Title: HNRPDL HNRPDL protein, Bos taurus [A4IF81]

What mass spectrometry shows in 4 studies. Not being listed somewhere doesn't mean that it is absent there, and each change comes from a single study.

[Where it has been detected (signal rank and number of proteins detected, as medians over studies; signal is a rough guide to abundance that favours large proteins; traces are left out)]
* endometrial epithelial cells: no. 430 of 1700 (1 study)
* blastocyst: no. 510 of 2300 (1 study)
* cumulus cells: no. 880 of 2100 (1 study)
* submandibular gland: no. 1400 of 3100 (1 study)